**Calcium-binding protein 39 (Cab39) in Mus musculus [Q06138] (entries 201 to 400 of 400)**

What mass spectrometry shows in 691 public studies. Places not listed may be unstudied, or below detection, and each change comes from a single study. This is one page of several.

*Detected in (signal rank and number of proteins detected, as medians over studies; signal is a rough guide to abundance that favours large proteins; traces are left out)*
* naive CD8+ T cells  #1600 of 4700 (2 studies, 1300 to 1800)
* cortical GFP-negative cells  #1400 of 3900 (2 studies, 600 to 2300)
* pancreatic islets  #1800 of 5900 (5 studies, 1100 to 2600)
* nucleus pulposus  #1500 of 4300 (1 study)
* heart infarct border zone  #1200 of 2900 (1 study)
* colon epithelium (Mus musculus with Citrobacter rodentium)  #1900 of 6300 (1 study)
* pluripotent stem cells  #2000 of 7000 (1 study)
* fibroblasts  #1900 of 6400 (2 studies, 1200 to 2500)
* spermatogonia  #1800 of 5900 (2 studies, 930 to 2700)
* cardiac outflow tract  #1900 of 6200 (1 study)
* blood plasma  #1200 of 2400 (1 study)
* hepatocytes  #1700 of 4900 (4 studies, 1100 to 3000)
* colonic mucus  #930 of 1500 (1 study)
* ventral mesencephalon  #920 of 1500 (1 study)
* bone marrow pro/pre-B cells  #1500 of 4200 (1 study)
* cortical neurons (Mus musculus with West Nile virus)  #1700 of 4800 (1 study)
* flexor digitorum brevis muscle  #980 of 1700 (1 study)
* medial forebrain bundle  #920 of 1500 (1 study)
* heart  #1600 of 4300 (24 studies, middle half 1200 to 1800)
* embryo  #1800 of 5400 (2 studies, 1700 to 1900)
* olfactory bulb  #1500 of 3600 (3 studies, 960 to 2300)
* right ventricle  #1700 of 4900 (3 studies, 920 to 1700)
* hippocampal slice culture  #1000 of 1800 (1 study)
* back skin  #1500 of 3600 (1 study)
* astrocytes  #2000 of 6800 (2 studies, 1200 to 2900)
* mast cells  #2000 of 6600 (1 study)
* tendon  #1500 of 3600 (1 study)
* activated CD4+ T cells  #1700 of 4600 (2 studies)
* skin fibroblasts  #1900 of 5400 (1 study)
* 2-cell embryo  #1100 of 1800 (2 studies, 1000 to 1200)
* embryonic fibroblasts  #1800 of 5300 (22 studies, middle half 1300 to 2300)
* left ventricle  #1800 of 4900 (4 studies, 880 to 2800)
* embryonic stem cells  #1800 of 4900 (24 studies, middle half 1500 to 2300)
* forepaw  #1500 of 3500 (1 study)
* synovial fluid  #1100 of 2000 (1 study)
* neural progenitor cells  #1700 of 4600 (2 studies, 1300 to 2200)
* mammary xenograft tumor (Homo sapiens with Mus musculus)  #2300 of 8100 (1 study)
* BMA3.1A7 cells  #1900 of 5500 (1 study)
* spinal cord neural stem cells  #1900 of 5400 (1 study)
* preMegE bone marrow progenitors  #1700 of 4200 (1 study)
* gonadal white adipocytes  #2300 of 7600 (1 study)
* MII oocytes  #1600 of 3800 (4 studies, 410 to 2100)
* metaphase II oocytes  #1100 of 1600 (1 study)
* caudate putamen  #1000 of 1500 (1 study)
* liver  #1900 of 5300 (64 studies, middle half 1500 to 2300)
* saliva  #1400 of 2700 (1 study)
* 4-cell embryo  #1200 of 2000 (3 studies, 890 to 1800)
* late 2-cell embryo  #1900 of 5200 (2 studies, 1600 to 2300)
* primary myoblasts  #2100 of 6000 (1 study)
* hepatoma cells  #2500 of 8600 (1 study)
* reticulocytes  #1200 of 2000 (1 study)
* retinal progenitor cells  #1900 of 4700 (1 study)
* aortic root  #1400 of 2400 (1 study)
* lymph node fibroblastic reticular cells  #1400 of 2800 (1 study)
* sperm  #1800 of 4200 (3 studies, 1400 to 2300)
* MH22a cells  #2200 of 6300 (1 study)
* lung adenocarcinoma cells  #2100 of 5500 (1 study)
* 1-cell embryo  #1200 of 2000 (2 studies, 1000 to 1500)
* bone marrow-derived macrophages (Mus musculus with Mycobacterium avium)  #1300 of 2100 (1 study)
* γδT17 cells  #2200 of 6100 (1 study)
* Pfa1 cells  #1800 of 4100 (1 study)
* E0771 cells  #2200 of 6000 (1 study)
* small intestine epithelium  #1900 of 4200 (2 studies, 1500 to 2200)
* preCFU-E bone marrow progenitors  #1900 of 4400 (1 study)
* mIMCD3 cells  #2100 of 5400 (1 study)
* CLU177 cells  #1900 of 4100 (1 study)
* urine  #1300 of 2000 (1 study)
* marginal zone B cells  #2000 of 4900 (1 study)
* splenic marginal zone B cells  #2000 of 4900 (1 study)
* muscle stem cells  #2200 of 5900 (2 studies, 2100 to 2400)
* muscle satellite cells  #1500 of 2700 (1 study)
* calvarial osteoblasts  #2000 of 4800 (1 study)
* splenic red pulp macrophages  #2400 of 6400 (1 study)
* C2C12 myotubes  #1800 of 3800 (3 studies, 1100 to 3800)
* KPK cells  #1800 of 3700 (1 study)
* bone marrow inflammatory monocytes  #2500 of 6700 (1 study)
* prostate  #1700 of 3100 (2 studies, 1300 to 2000)
* MIN6 cells  #2300 of 5600 (2 studies, 1200 to 3400)
* intestinal epithelial cells  #2700 of 7300 (1 study)
* late 1-cell embryo  #2300 of 5200 (2 studies, 1800 to 2700)
* J774A.1 cells  #2400 of 5900 (1 study)
* Paneth cells  #2100 of 4600 (1 study)
* motor cortex  #1400 of 2100 (1 study)
* liver endothelial cells  #2000 of 4100 (1 study)
* circle of Willis  #2100 of 4000 (1 study)
* pre-B cells  #1800 of 3100 (1 study)
* MEF cells  #2400 of 5100 (1 study)
* subcutaneous white adipose tissue  #2600 of 6100 (3 studies, 1600 to 3700)
* MPC3 cells  #1700 of 2500 (1 study)
* primary hepatocytes  #2400 of 4900 (2 studies, 1500 to 3400)
* cortical thymic epithelial cells  #1900 of 2900 (1 study)
* fetal liver HSPCs  #2200 of 3800 (1 study)
* granulosa cells  #2100 of 3200 (1 study)
* Paneth cells (Mus musculus with Salmonella enterica)  #2500 of 4600 (1 study)
* blood basophils  #2300 of 3700 (1 study)
* kidney medullary cells  #2500 of 4200 (1 study)
* bone marrow-derived dendritic cells  #2200 of 3200 (1 study)
* liver-recruited macrophages  #2800 of 4600 (1 study)
* CGR8 cells  #3800 of 6000 (1 study)

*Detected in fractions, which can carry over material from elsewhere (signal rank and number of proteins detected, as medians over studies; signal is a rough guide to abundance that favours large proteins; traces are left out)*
* T-cell blasts, exosomes  #16 of 3100 (1 study)
* T-cell blasts, T-cell immunological synaptosomes  #56 of 3300 (1 study)
* gastrocnemius muscle, soluble fraction  #350 of 4300 (1 study)
* dermal microvascular endothelial cells, extracellular vesicles  #340 of 3300 (1 study)
* hippocampus, cytosol  #570 of 7800 (1 study)
* striatum, synaptosomes  #660 of 7800 (1 study)
* cortical cultures, culture medium (Mus musculus with Human alphaherpesvirus 1)  #390 of 2600 (1 study)
* cerebral cortex, cytosol  #700 of 8200 (1 study)
* brain microvessels, microvascular fragments  #860 of 9100 (1 study)
* cortical cultures, culture medium  #460 of 2500 (1 study)
* bone marrow neutrophils, neutrophil extracellular traps (Mus musculus with SFTS virus)  #610 of 4200 (1 study)
* inferior colliculus, synaptosome-enriched P2 fraction  #650 of 4700 (1 study)
* brain and spinal cord, myelin  #640 of 4400 (1 study)
* cortical neuron neurites, neurites  #650 of 4500 (1 study)
* lung, nuclear extract  #840 of 7400 (1 study)
* lung, extracellular vesicles  #510 of 2600 (1 study)
* blood plasma, extracellular vesicles  #430 of 1500 (1 study)
* cytotoxic T cells, extracellular vesicles  #430 of 1500 (1 study)
* bone marrow neutrophils, neutrophil extracellular traps  #780 of 4600 (1 study)
* lung, soluble fraction  #500 of 1900 (1 study)
* brain, synaptic vesicles  #650 of 3100 (1 study)
* bone marrow, cytoplasm  #1000 of 7300 (1 study)
* heart left ventricle, soluble fraction  #930 of 5500 (1 study)
* cerebral cortex, synaptosomes  #1000 of 6400 (2 studies, 790 to 1300)
* kidney, nuclear extract  #1100 of 7200 (1 study)
* brown adipose tissue, mitochondria  #880 of 4300 (1 study)
* hippocampus, synaptosomes  #950 of 4800 (3 studies, 880 to 1200)
* small intestinal epithelial cells, cytosol  #980 of 4900 (1 study)
* C2C12 cells, cytoplasm  #1200 of 6900 (1 study)
* cortical neuron soma, soma  #1100 of 5800 (1 study)
* iKras PDAC cells, OOPS organic phase  #770 of 2800 (1 study)
* cerebral cortex, synaptoneurosomes  #1400 of 8600 (1 study)
* pancreatic cancer cells, culture medium  #820 of 2800 (1 study)
* embryonic stem cells, nucleus  #1000 of 4200 (1 study)
* astrocytes, culture medium  #970 of 3400 (1 study)
* embryonic stem cells, chromatin  #1500 of 7900 (1 study)
* gonadal white adipocytes, culture medium  #1500 of 6900 (1 study)
* MH-S cells, extracellular vesicles  #1200 of 4300 (1 study)
* mesothelial cells, cytosol  #1300 of 4200 (1 study)
* bone marrow, membranes  #2300 of 8500 (1 study)

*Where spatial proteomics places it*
* actin cytoskeleton  E14TG2a cells
* cytoplasm  liver

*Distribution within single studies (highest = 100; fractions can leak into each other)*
* blastocyst 100, morula 95, 4-cell embryo 43, 8-cell embryo 41, down to 2-cell embryo 29
* left atrium 100, right ventricle 96, right atrium 94, left ventricle 27
* thymus 100, spleen 58, lung 47, kidney 10
* morula 100, blastocyst 80, 8-cell embryo 75, 4-cell embryo 55, down to late 1-cell embryo 30
* skeletal muscle 100, muscle-tendon junction 86, tendon 30
* brain 100, kidney 67, liver 48
* brain 100, stomach 88, lung 80, bone marrow 79, down to liver 32
* fractions of neural stem cells: cytosol 100, whole 57, nucleus 12
* fractions of 4T1 cells: motile vesicles 100, small extracellular vesicles 66, blebbisomes 55, large extracellular vesicles 40, down to 2800 g pellet 23

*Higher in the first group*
* primary B cells from mouse lymph nodes; activated vs naive: 1.8x (n=3)
* B cells purified from lymph nodes of adult C57BL/6 mice; anti-IgM (40 h) vs naive: 1.9x (n=3)
* B cells purified from lymph nodes of adult C57BL/6 mice; anti-IgM + anti-CD40 (40 h) vs naive: 1.6x (n=3)
* B cells purified from lymph nodes of adult C57BL/6 mice; anti-IgM + anti-CD40 + IL-4 (40 h) vs naive: 1.8x (n=3)
* B cells purified from lymph nodes of adult C57BL/6 mice; anti-IgM + IL-4 (40 h) vs naive: 1.9x (n=3)
* blastocysts from C57BL/6J female x PWK/PhJ male mice, cultured in vitro from 8-cell embryos vs full-grown oocytes of C57BL/6J female mice; blastocyst vs full-grown oocyte: 1.5x (n=2)
* CD8+ T cells from wild-type mice; CD3/CD28 stimulation for 48 h vs not stimulated, Foxk1 knockout: 1.7x (n=4)
* mini-gut organoids grown from mouse Lgr5+ intestinal stem cells in Matrigel; differentiated enterocyte-like state (Wnt inhibition with IWP-2) vs crypt-like state (Wnt stimulation with CHIR99021): 1.5x (n=3)
* cultured mouse keratinocytes co-cultured with dermal fibroblasts; Foxn1 overexpression vs GFP control, both in normoxia: 1.7x
* cultured mouse keratinocytes co-cultured with dermal fibroblasts; Foxn1 overexpression vs GFP control, both in hypoxia: 1.6x
* mouse oocytes and pre-implantation embryos, zona pellucida removed; morula vs 8-cell embryo: 2.2x (n=2)
* flow-sorted splenic CD4+ T cells from Plasmodium chabaudi-infected mice at day 6 of infection; activated (CD11a-positive) vs control (CD11a-negative) CD4+ T cells, in wild-type mice: 1.9x (n=3)
* flow-sorted splenic CD4+ T cells from Plasmodium chabaudi-infected mice at day 6 of infection; activated (CD11a-positive) vs control (CD11a-negative) CD4+ T cells, in P2rx7 knockout mice: 1.8x (n=3)

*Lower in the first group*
* primary B cells from mouse lymph nodes, activated in culture; LPS + IL-4 stimulation vs naive: 1.8x (n=3)
* EpCAM+ colonic epithelial cells sorted from distal colon of C57BL/6 mice; wild-type C. rodentium-attached cells (6 dpi) vs uninfected: 2.3x (n=3)
* EpCAM+ colonic epithelial cells sorted from distal colon of C57BL/6 mice; CRM12 C. rodentium-attached cells (6 dpi) vs uninfected: 2x (n=3)
* mouse embryonic stem cell-derived gastruloids; 48 h vs 0 h: 1.6x (n=3)
* hearts of 26-day-old Bud23 fl/fl mice; Bud23 knockout (Mck-Cre) vs Cre-negative littermate control: 1.9x (n=3)
* intestinal epithelial cells isolated from the colon of mice; wild-type Citrobacter rodentium infection vs uninfected: 1.6x (n=2)
* matrix vesicles isolated from extracellular matrix of MC3T3-E1 mouse osteoblast cultures; day 21 vs day 7 of osteogenic differentiation: 1.5x (n=3)
* superior mesenteric artery of 14-week-old mice; smooth muscle-specific LRP1 knockout vs wild type: 2.3x (n=4)
* tears of adult female mice; corneal abrasion (18 h) vs basal, in Pax6+/+ mice: 1.6x (n=5)
* tears of adult female mice; corneal abrasion (18 h) vs basal, in Pax6+/- mutant mice: 1.5x (n=5)

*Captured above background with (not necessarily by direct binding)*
* streptavidin pull-downs of APEX2-biotinylated proteins from the substantia nigra pars compacta of adult mice with Anxa1-Cre-targeted dopamine neurons; Anxa1-Cre APEX2 pull-down vs Cre-negative control, Lrrk2 G2019S vehicle: 5.8x (n=3)

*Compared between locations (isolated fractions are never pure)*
* extracellular vesicles from mouse 4T1 breast cancer cells; MoVes vs small EVs: 1.7x higher (n=3)
* extracellular vesicles from mouse 4T1 breast cancer cells; MoVes vs large EVs: 2.1x higher (n=3)
* Mus musculus; brain capillary fraction vs whole brain lysate: 7.5x lower (n=4)
* Mus musculus; isolated brain endothelial cells vs full brain tissue: 1.8x lower (n=4)
* Mus musculus; GFP-positive interneurons vs GFP-negative cells, both from sham mice: 3.5x lower (n=6)
* Mus musculus; villi vs crypts, both pair-fed: 2.5x higher (n=7)
* Mus musculus; kidney vs brain: 1.4x lower (n=2)
* Mus musculus; kidney vs brain: 1.5x lower (n=2)
* Mus musculus nuclear extract; kidney vs liver, ZT4: 3.2x higher (n=3)
* Mus musculus nuclear extract; kidney vs liver, ZT7: 2x higher (n=3)
* Mus musculus nuclear extract; kidney vs liver, ZT10: 1.5x higher (n=3)
* heart tissue of mice; left atrium vs left ventricle: 3.5x higher (n=3)
* Mus musculus; liver vs brain: 2.1x lower (n=2)
* Mus musculus; lung vs kidney: 3.6x higher (n=3)
* Mus musculus nuclear extract; lung vs liver, ZT7: 3.3x higher (n=3)
* Mus musculus nuclear extract; lung vs liver, ZT10: 2.2x higher (n=3)
* mouse neural stem cells; nucleus vs whole cell input: 4.8x lower (n=4)
* mouse neural stem cells; nucleus vs cytosol: 8.6x lower (n=4)
* Mus musculus T-cell blasts; TIS vs parental cell lysate: 31x higher (n=3)
* Mus musculus T-cell blasts; exosomes vs parental cell lysate: 120x higher (n=3)
* Mus musculus T-cell blasts; TIS vs parental cell lysate: 17x higher (n=3)
* Mus musculus T-cell blasts; exosomes vs parental cell lysate: 26x higher (n=3)
* Mus musculus T-cell blasts; CD8+ vs CD4+ T-cell blast lysate: 1.9x higher (n=3)
* soleus muscle of mice, dissected into parts; tendon vs central muscle: 3.3x lower (n=4)
* soleus muscle of mice, dissected into parts; tendon vs muscle-tendon junction: 3.1x lower (n=4)
* Mus musculus; thymus vs spleen: 1.5x higher (n=3)